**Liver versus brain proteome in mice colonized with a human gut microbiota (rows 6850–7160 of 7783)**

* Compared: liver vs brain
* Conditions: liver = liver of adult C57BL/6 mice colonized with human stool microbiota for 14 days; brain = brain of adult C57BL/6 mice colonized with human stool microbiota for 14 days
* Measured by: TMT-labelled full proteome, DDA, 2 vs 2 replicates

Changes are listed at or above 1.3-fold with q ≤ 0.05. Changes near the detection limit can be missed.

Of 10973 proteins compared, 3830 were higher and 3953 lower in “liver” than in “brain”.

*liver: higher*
Mpv17l2 (Mpv17-like protein 2): 1.4-fold; Cwh43 (PGAP2-interacting protein): 1.4-fold; Alk (ALK tyrosine kinase receptor): 1.4-fold; Psmg1 (Proteasome assembly chaperone 1): 1.4-fold; Mtss1 (Protein MTSS 1): 1.4-fold; Snf8 (Vacuolar-sorting protein SNF8): 1.4-fold; Bcl6 (B-cell lymphoma 6 protein homolog): 1.4-fold; Sirt3 (NAD-dependent protein deacetylase sirtuin-3): 1.4-fold; Tmem186 (Transmembrane protein 186): 1.4-fold; Rps27 (Small ribosomal subunit protein eS27): 1.4-fold; Dnaaf19 (Dynein axonemal assembly factor 19): 1.4-fold; Cyp2a4 (Cytochrome P450 2A4): 1.4-fold; Srd5a2 (3-oxo-5-alpha-steroid 4-dehydrogenase 2): 1.4-fold; Tars2 (Threonine--tRNA ligase, mitochondrial): 1.4-fold; Lta4h (Leukotriene A-4 hydrolase): 1.4-fold; Trpm2 (Transient receptor potential cation channel subfamily M member 2): 1.4-fold; Mrpl2 (Large ribosomal subunit protein uL2m): 1.4-fold; Psmc5 (26S proteasome regulatory subunit 8): 1.4-fold; Epb41l4b (Band 4.1-like protein 4B): 1.4-fold; Fkbp3 (Peptidyl-prolyl cis-trans isomerase FKBP3): 1.4-fold; Gabpa (GA-binding protein alpha chain): 1.4-fold; Lars1 (Leucine--tRNA ligase, cytoplasmic): 1.4-fold; Klhdc7a (Kelch domain-containing protein 7A): 1.4-fold; Hspa14 (Heat shock 70 kDa protein 14): 1.4-fold.
Tmco6 (Transmembrane and coiled-coil domain-containing protein 6): 1.4-fold; Snx21 (Sorting nexin-21): 1.4-fold; Atad1 (Outer mitochondrial transmembrane helix translocase): 1.4-fold; Kif12 (Kinesin-like protein KIF12): 1.4-fold; Rassf7 (Ras association domain-containing protein 7): 1.4-fold; Nudt13 (NAD(P)H pyrophosphatase NUDT13, mitochondrial): 1.4-fold; Sirt1 (NAD-dependent protein deacetylase sirtuin-1): 1.4-fold; Pde4dip (Myomegalin): 1.4-fold; Tm9sf3 (Transmembrane 9 superfamily member 3): 1.4-fold; Nvl (Nuclear valosin-containing protein-like): 1.4-fold; Qtrt2 (Queuine tRNA-ribosyltransferase accessory subunit 2): 1.4-fold; Aars2 (Alanine--tRNA ligase, mitochondrial): 1.4-fold; Pdrg1 (p53 and DNA damage-regulated protein 1): 1.4-fold; Slain2 (SLAIN motif-containing protein 2): 1.4-fold; Mcur1 (Mitochondrial calcium uniporter regulator 1): 1.4-fold; Fra10ac1 (Protein FRA10AC1 homolog): 1.4-fold; Eif4g2 (Eukaryotic translation initiation factor 4 gamma 2): 1.4-fold; Ssbp1 (Single-stranded DNA-binding protein, mitochondrial): 1.4-fold; Kcp (Kielin/chordin-like protein): 1.4-fold; Emc7 (Endoplasmic reticulum membrane protein complex subunit 7): 1.4-fold; Atp5mj (ATP synthase F(0) complex subunit j, mitochondrial): 1.4-fold; Als2 (Alsin): 1.4-fold; Abcf3 (ATP-binding cassette sub-family F member 3): 1.4-fold; Ndufb2 (NADH dehydrogenase [ubiquinone] 1 beta subcomplex subunit 2, mitochondrial): 1.4-fold.
Mmrn1 (Multimerin-1): 1.4-fold; Amdhd2 (N-acetylglucosamine-6-phosphate deacetylase): 1.4-fold; Rpia (Ribose-5-phosphate isomerase): 1.4-fold; Nsd3 (Histone-lysine N-methyltransferase NSD3): 1.4-fold; Fam32a (Protein FAM32A): 1.4-fold; Pcnt (Pericentrin): 1.4-fold; Cog2 (Conserved oligomeric Golgi complex subunit 2): 1.4-fold; Epb41 (Protein 4.1): 1.4-fold; Mrpl4 (Large ribosomal subunit protein uL4m): 1.4-fold; Mcmbp (Mini-chromosome maintenance complex-binding protein): 1.4-fold; Rpp40 (Ribonuclease P protein subunit p40): 1.4-fold; Uba7 (Ubiquitin-like modifier-activating enzyme 7): 1.4-fold; Mbd2 (Methyl-CpG-binding domain protein 2): 1.4-fold; Mga (MAX gene-associated protein): 1.4-fold; Ehmt1 (Histone-lysine N-methyltransferase EHMT1): 1.4-fold; Ints4 (Integrator complex subunit 4): 1.4-fold; Tsen2 (tRNA-splicing endonuclease subunit Sen2): 1.4-fold; Nifk (MKI67 FHA domain-interacting nucleolar phosphoprotein): 1.4-fold; Brat1 (Integrator complex assembly factor BRAT1): 1.4-fold; Pycr3 (Pyrroline-5-carboxylate reductase 3): 1.4-fold; Rad9a (Cell cycle checkpoint control protein RAD9A): 1.4-fold; Pum3 (Pumilio homolog 3): 1.4-fold; Capn1 (Calpain-1 catalytic subunit): 1.4-fold; Tmem88 (Transmembrane protein 88): 1.4-fold.
Nbr1 (Next to BRCA1 gene 1 protein): 1.4-fold; Plekhm1 (Pleckstrin homology domain-containing family M member 1): 1.4-fold; Map3k15 (Mitogen-activated protein kinase kinase kinase 15): 1.4-fold; Atp11a (Phospholipid-transporting ATPase IH): 1.4-fold; Grtp1 (Growth hormone-regulated TBC protein 1): 1.4-fold; Peli2 (E3 ubiquitin-protein ligase pellino homolog 2): 1.4-fold; Pias4 (E3 SUMO-protein ligase PIAS4): 1.4-fold; Nsun5 (28S rRNA (cytosine-C(5))-methyltransferase): 1.4-fold; Rfc5 (Replication factor C subunit 5): 1.4-fold; Plbd2 (Putative phospholipase B-like 2): 1.4-fold; Dtnb (Dystrobrevin beta): 1.4-fold; Ints5 (Integrator complex subunit 5): 1.4-fold; Slc38a3 (Sodium-coupled neutral amino acid transporter 3): 1.4-fold; Nr4a3 (Nuclear receptor subfamily 4 group A member 3): 1.4-fold; Ipmk (Inositol polyphosphate multikinase): 1.4-fold; Gpr155 (Lysosomal cholesterol signaling protein): 1.4-fold; Mtrex (Exosome RNA helicase MTR4): 1.4-fold; Cog4 (Conserved oligomeric Golgi complex subunit 4): 1.4-fold; Kcnk5 (Potassium channel TASK2): 1.4-fold; Mindy1 (Ubiquitin carboxyl-terminal hydrolase MINDY-1): 1.4-fold; Polb (DNA polymerase beta): 1.4-fold; Myo15b (Myosin XVB): 1.4-fold; Znf451 (E3 SUMO-protein ligase ZNF451): 1.4-fold; Sntg2 (Gamma-2-syntrophin): 1.4-fold.
Ints2 (Integrator complex subunit 2): 1.4-fold; Cdk9 (Cyclin-dependent kinase 9): 1.4-fold; Nxf1 (Nuclear RNA export factor 1): 1.4-fold; Rcor1 (REST corepressor 1): 1.4-fold; Mppe1 (Metallophosphoesterase 1): 1.4-fold; Lipe (Hormone-sensitive lipase): 1.4-fold; Chkb (Choline/ethanolamine kinase): 1.4-fold; Rbm34 (RNA-binding protein 34): 1.4-fold; Nup153 (Nuclear pore complex protein Nup153): 1.4-fold; Nr3c1 (Glucocorticoid receptor): 1.4-fold; Tmem126a (Transmembrane protein 126A): 1.4-fold; Kif1b (Kinesin-like protein KIF1B): 1.4-fold; Mgme1 (Mitochondrial genome maintenance exonuclease 1): 1.4-fold; Pole3 (DNA polymerase epsilon subunit 3): 1.4-fold; Phkb (Phosphorylase b kinase regulatory subunit beta): 1.4-fold; D2hgdh (D-2-hydroxyglutarate dehydrogenase, mitochondrial): 1.4-fold; Znfx1 (NFX1-type zinc finger-containing protein 1): 1.4-fold; Pik3c2a (Phosphatidylinositol 4-phosphate 3-kinase C2 domain-containing subunit alpha): 1.4-fold; Myo7a (Unconventional myosin-VIIa): 1.4-fold; Ppp4r3a (Serine/threonine-protein phosphatase 4 regulatory subunit 3A): 1.4-fold; Prpsap1 (Phosphoribosyl pyrophosphate synthase-associated protein 1): 1.4-fold; Topors (E3 ubiquitin-protein ligase Topors): 1.4-fold; Slc25a38 (Mitochondrial glycine transporter): 1.4-fold; Ube4a (Ubiquitin conjugation factor E4 A): 1.4-fold.
Krt20 (Keratin, type I cytoskeletal 20): 1.4-fold; Uck1 (Uridine-cytidine kinase 1): 1.4-fold; Ap4b1 (AP-4 complex subunit beta-1): 1.4-fold; Rad23b (UV excision repair protein RAD23 homolog B): 1.4-fold; Ralgapa2 (Ral GTPase-activating protein subunit alpha-2): 1.4-fold; Hnrnpab (Heterogeneous nuclear ribonucleoprotein A/B): 1.4-fold; Ints14 (Integrator complex subunit 14): 1.4-fold; Q9D8L0 (Uncharacterized protein C11orf52 homolog): 1.4-fold; Qser1 (Glutamine and serine-rich protein 1): 1.4-fold; Hdac1 (Histone deacetylase 1): 1.4-fold; Actr8 (Actin-related protein 8): 1.4-fold; Net1 (Neuroepithelial cell-transforming gene 1 protein): 1.4-fold; Acot4 (Peroxisomal succinyl-coenzyme A thioesterase): 1.4-fold; Emc3 (ER membrane protein complex subunit 3): 1.4-fold; Sap30 (Histone deacetylase complex subunit SAP30): 1.4-fold; Vps36 (Vacuolar protein-sorting-associated protein 36): 1.4-fold; Tsen54 (tRNA-splicing endonuclease subunit Sen54): 1.4-fold; Gcnt1 (Beta-1,3-galactosyl-O-glycosyl-glycoprotein beta-1,6-N-acetylglucosaminyltransferase): 1.4-fold; Sfmbt1 (Scm-like with four MBT domains protein 1): 1.4-fold; Rel (Proto-oncogene c-Rel): 1.4-fold; Mlh3 (MutL homolog 3): 1.4-fold; Fnbp4 (Formin-binding protein 4): 1.4-fold; Nol12 (Nucleolar protein 12): 1.4-fold; Tkt (Transketolase): 1.4-fold.
Gga2 (ADP-ribosylation factor-binding protein GGA2): 1.4-fold; Vsir (V-type immunoglobulin domain-containing suppressor of T-cell activation): 1.4-fold; Ptpn14 (Tyrosine-protein phosphatase non-receptor type 14): 1.4-fold; Pop1 (Processing of 1, ribonuclease P/MRP family, (S. cerevisiae)): 1.4-fold; Slc52a2 (Solute carrier family 52, riboflavin transporter, member 2): 1.4-fold; Mpnd (MPN domain-containing protein): 1.4-fold; Nbas (Neuroblastoma-amplified sequence): 1.4-fold; Tgfbr2 (TGF-beta receptor type-2): 1.4-fold; Gpsm2 (G-protein-signaling modulator 2): 1.4-fold; Mrps18c (Small ribosomal subunit protein bS18m): 1.4-fold; Tstd3 (Thiosulfate sulfurtransferase/rhodanese-like domain-containing protein 3): 1.4-fold; Ecpas (Proteasome adapter and scaffold protein ECM29): 1.4-fold.

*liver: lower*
Lypla2 (Acyl-protein thioesterase 2): 1.5-fold; Bcar1 (Breast cancer anti-estrogen resistance protein 1): 1.5-fold; Zbtb38 (CtBP-interacting BTB zinc finger protein): 1.5-fold; Custos (Protein CUSTOS): 1.5-fold; Olfml3 (Olfactomedin-like protein 3): 1.5-fold; Rcor3 (REST corepressor 3): 1.5-fold; Mtg2 (Mitochondrial ribosome-associated GTPase 2): 1.5-fold; Map2k6 (Dual specificity mitogen-activated protein kinase kinase 6): 1.5-fold; Fyttd1 (UAP56-interacting factor): 1.5-fold; Ndrg1 (Protein NDRG1): 1.5-fold; St7 (Suppressor of tumorigenicity 7 protein): 1.5-fold; Armc9 (LisH domain-containing protein ARMC9): 1.5-fold; Usp53 (Ubiquitin carboxyl-terminal hydrolase 53): 1.5-fold; Cul3 (Cullin-3): 1.5-fold; Art3 (Ecto-ADP-ribosyltransferase 3): 1.5-fold; Pax6 (Paired box protein Pax-6): 1.5-fold; Neurod2 (Neurogenic differentiation factor 2): 1.5-fold; Uckl1 (Uridine-cytidine kinase-like 1): 1.5-fold; Mapkbp1 (Mitogen-activated protein kinase-binding protein 1): 1.5-fold; R3hdm1 (R3H domain-containing 1): 1.5-fold.
Dcun1d3 (DCN1-like protein 3): 1.5-fold; Aoc3 (Amine oxidase [copper-containing] 3): 1.5-fold; Ciz1 (CDKN1A-interacting zinc finger protein 1): 1.5-fold; Gps1 (COP9 signalosome complex subunit 1): 1.5-fold; Chst2 (Carbohydrate sulfotransferase 2): 1.5-fold; Zfyve27 (Protrudin): 1.5-fold; Tbkbp1 (TANK-binding kinase 1-binding protein 1): 1.5-fold; Arf5 (ADP-ribosylation factor 5): 1.5-fold; Abcc4 (ATP-binding cassette sub-family C member 4): 1.5-fold; Plin4 (Perilipin-4): 1.5-fold; Gemin8 (Gem-associated protein 8): 1.5-fold; Snx10 (Sorting nexin-10): 1.5-fold; Slc30a9 (Proton-coupled zinc antiporter SLC30A9, mitochondrial): 1.5-fold; Tyw3 (tRNA wybutosine-synthesizing protein 3 homolog): 1.5-fold; Ulk2 (Serine/threonine-protein kinase ULK2): 1.5-fold; Lrfn3 (Leucine-rich repeat and fibronectin type-III domain-containing protein 3): 1.5-fold; Prmt5 (Protein arginine N-methyltransferase 5): 1.5-fold; Rab14 (Ras-related protein Rab-14): 1.5-fold; Prps2 (Ribose-phosphate pyrophosphokinase 2): 1.5-fold; Hpf1 (Histone PARylation factor 1): 1.5-fold.
Septin2 (Septin-2): 1.5-fold; Zc3h4 (Zinc finger CCCH domain-containing protein 4): 1.5-fold; Rimoc1 (RAB7A-interacting MON1-CCZ1 complex subunit 1): 1.5-fold; Tbk1 (Serine/threonine-protein kinase TBK1): 1.5-fold; Dnmt3a (DNA (cytosine-5)-methyltransferase 3A): 1.5-fold; Ube3b (Ubiquitin-protein ligase E3B): 1.5-fold; Fkbp10 (Peptidyl-prolyl cis-trans isomerase FKBP10): 1.5-fold; Q8R3Y5 (Uncharacterized protein C19orf47 homolog): 1.5-fold; Rnd1 (Rho-related GTP-binding protein Rho6): 1.5-fold; Tesk1 (Dual specificity testis-specific protein kinase 1): 1.5-fold; Egf (Pro-epidermal growth factor): 1.4-fold; Dyrk1b (Dual specificity tyrosine-phosphorylation-regulated kinase 1B): 1.4-fold; Plxdc2 (Plexin domain-containing protein 2): 1.4-fold; Senp7 (Sentrin-specific protease 7): 1.4-fold; Creg2 (Protein CREG2): 1.4-fold; Cops3 (COP9 signalosome complex subunit 3): 1.4-fold; Uba6 (Ubiquitin-like modifier-activating enzyme 6): 1.4-fold; Safb (Scaffold attachment factor B1): 1.4-fold; Ubr1 (E3 ubiquitin-protein ligase UBR1): 1.4-fold; Rraga (Ras-related GTP-binding protein A): 1.4-fold.
Tax1bp1 (Tax1-binding protein 1 homolog): 1.4-fold; Rps6kc1 (Ribosomal protein S6 kinase delta-1): 1.4-fold; Exoc6 (Exocyst complex component 6): 1.4-fold; Mtnd5 (NADH-ubiquinone oxidoreductase chain 5): 1.4-fold; Ccp110 (Centriolar coiled-coil protein of 110 kDa): 1.4-fold; Stxbp4 (Syntaxin-binding protein 4): 1.4-fold; Q922M7 (Ashwin): 1.4-fold; Men1 (Menin): 1.4-fold; Islr (Immunoglobulin superfamily containing leucine-rich repeat protein): 1.4-fold; Dtx4 (E3 ubiquitin-protein ligase DTX4): 1.4-fold; Becn1 (Beclin-1): 1.4-fold; Dmap1 (DNA methyltransferase 1-associated protein 1): 1.4-fold; Inpp5f (Phosphatidylinositide phosphatase SAC2): 1.4-fold; Bpnt2 (Golgi-resident adenosine 3',5'-bisphosphate 3'-phosphatase): 1.4-fold; Timm10 (Mitochondrial import inner membrane translocase subunit Tim10): 1.4-fold; Rnf25 (E3 ubiquitin-protein ligase RNF25): 1.4-fold; Shfl (Shiftless antiviral inhibitor of ribosomal frameshifting protein homolog): 1.4-fold; Mgat4a (Alpha-1,3-mannosyl-glycoprotein 4-beta-N-acetylglucosaminyltransferase A): 1.4-fold; Ccdc6 (Coiled-coil domain-containing protein 6): 1.4-fold; Tefm (Transcription elongation factor, mitochondrial): 1.4-fold.
Q8BGC1 (UPF0489 protein C5orf22 homolog): 1.4-fold; Ddx17 (Probable ATP-dependent RNA helicase DDX17): 1.4-fold; Slc30a1 (Proton-coupled zinc antiporter SLC30A1): 1.4-fold; Gpr165 (G-protein coupled receptor 165): 1.4-fold; Kiaa1671 (Uncharacterized protein KIAA1671): 1.4-fold; Nenf (Neudesin): 1.4-fold; Unc5d (Netrin receptor UNC5D): 1.4-fold; Eml2 (Echinoderm microtubule-associated protein-like 2): 1.4-fold; Rcn1 (Reticulocalbin-1): 1.4-fold; Eif4h (Eukaryotic translation initiation factor 4H): 1.4-fold; Nckap1l (Nck-associated protein 1-like): 1.4-fold; Tbc1d25 (TBC1 domain family member 25): 1.4-fold; Rnf11 (RING finger protein 11): 1.4-fold; Timm9 (Mitochondrial import inner membrane translocase subunit Tim9): 1.4-fold; Sorcs1 (VPS10 domain-containing receptor SorCS1): 1.4-fold; Mta1 (Metastasis-associated protein MTA1): 1.4-fold; Pik3r4 (Phosphoinositide 3-kinase regulatory subunit 4): 1.4-fold; Lman2l (VIP36-like protein): 1.4-fold; Nt5e (5'-nucleotidase): 1.4-fold; Osbpl1a (Oxysterol-binding protein-related protein 1): 1.4-fold.
Rragc (Ras-related GTP-binding protein C): 1.4-fold; Sar1a (Small COPII coat GTPase SAR1A): 1.4-fold; Kpnb1 (Importin subunit beta-1): 1.4-fold; Prmt2 (Protein arginine N-methyltransferase 2): 1.4-fold; Plekhm3 (Pleckstrin homology domain-containing family M member 3): 1.4-fold; Zbtb14 (Zinc finger and BTB domain-containing protein 14): 1.4-fold; Rps6kb1 (Ribosomal protein S6 kinase beta-1): 1.4-fold; Sema6b (Semaphorin-6B): 1.4-fold; Eif4enif1 (Eukaryotic translation initiation factor 4E transporter): 1.4-fold; Zmynd8 (Zinc finger, MYND-type-containing 8): 1.4-fold; Wwp1 (NEDD4-like E3 ubiquitin-protein ligase WWP1): 1.4-fold; Hnrnph2 (Heterogeneous nuclear ribonucleoprotein H2): 1.4-fold; Lamb2 (Laminin subunit beta-2): 1.4-fold; Adra1a (Alpha-1A adrenergic receptor): 1.4-fold; Ppih (Peptidyl-prolyl cis-trans isomerase H): 1.4-fold; Galnt11 (Polypeptide N-acetylgalactosaminyltransferase 11): 1.4-fold; Wdr82 (WD repeat-containing protein 82): 1.4-fold; Ston2 (Stonin-2): 1.4-fold; Rab40c (Ras-related protein Rab-40C): 1.4-fold; Sema4c (Semaphorin-4C): 1.4-fold.
Papss1 (Bifunctional 3'-phosphoadenosine 5'-phosphosulfate synthase 1): 1.4-fold; Osbpl2 (Oxysterol-binding protein-related protein 2): 1.4-fold; Pan3 (PAN2-PAN3 deadenylation complex subunit Pan3): 1.4-fold; Rbsn (Rabenosyn-5): 1.4-fold; Lama1 (Laminin subunit alpha-1): 1.4-fold; Thrap3 (Thyroid hormone receptor-associated protein 3): 1.4-fold; Glra3 (Glycine receptor subunit alpha-3): 1.4-fold; Gpatch11 (G patch domain-containing protein 11): 1.4-fold; Arrdc1 (Arrestin domain-containing protein 1): 1.4-fold; Zdhhc9 (Palmitoyltransferase ZDHHC9): 1.4-fold; Nf2 (Merlin): 1.4-fold; Vezf1 (Vascular endothelial zinc finger 1): 1.4-fold; Ccdc91 (Coiled-coil domain-containing protein 91): 1.4-fold; Pnma8a (Paraneoplastic antigen-like protein 8A): 1.4-fold; Gtdc1 (tRNA-queuosine alpha-mannosyltransferase): 1.4-fold; Trarg1 (Trafficking regulator of GLUT4 1): 1.4-fold; Fign (Fidgetin): 1.4-fold; Dhps (Deoxyhypusine synthase): 1.4-fold; Itfg1 (T-cell immunomodulatory protein): 1.4-fold; Gtpbp3 (5-taurinomethyluridine-[tRNA] synthase subunit GTPB3, mitochondrial): 1.4-fold.
Lrrc61 (Leucine-rich repeat-containing protein 61): 1.4-fold; Fads3 (Fatty acid desaturase 3): 1.4-fold; Srsf3 (Serine/arginine-rich splicing factor 3): 1.4-fold; Ctps2 (CTP synthase 2): 1.4-fold; Rab1b (Ras-related protein Rab-1B): 1.4-fold; Atp5mc1 (ATP synthase F(0) complex subunit C1, mitochondrial): 1.4-fold; Rab4a (Ras-related protein Rab-4A): 1.4-fold; Dync1i2 (Cytoplasmic dynein 1 intermediate chain 2): 1.4-fold; Ythdc1 (YTH domain-containing protein 1): 1.4-fold; Exoc5 (Exocyst complex component 5): 1.4-fold; Ip6k1 (Inositol hexakisphosphate kinase 1): 1.4-fold; Hook3 (Protein Hook homolog 3): 1.4-fold; Klhl5 (Kelch-like 5): 1.4-fold; Klhl14 (Kelch-like protein 14): 1.4-fold; Hmg20b (SWI/SNF-related matrix-associated actin-dependent regulator of chromatin subfamily E member 1-related): 1.4-fold.